Title: Immunoglobulin lambda variable 3-12 (IGLV3-12), Homo sapiens [A0A075B6K2]

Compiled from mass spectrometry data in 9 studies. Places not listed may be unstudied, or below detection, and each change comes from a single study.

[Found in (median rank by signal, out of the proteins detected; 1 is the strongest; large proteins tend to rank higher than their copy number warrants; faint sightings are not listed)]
* blood plasma; #300 of 470 (7 studies, 220 to 620)

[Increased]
* non-peripartum cardiomyopathy vs healthy donors, in left ventricular myocardium of adult women: 2.3x (n=4)
* CKD stage 3 vs healthy controls, in urine of adult people: 5.7x (n=6)
* CKD stage 5 vs healthy controls, in urine of adult people: 7.9x (n=6)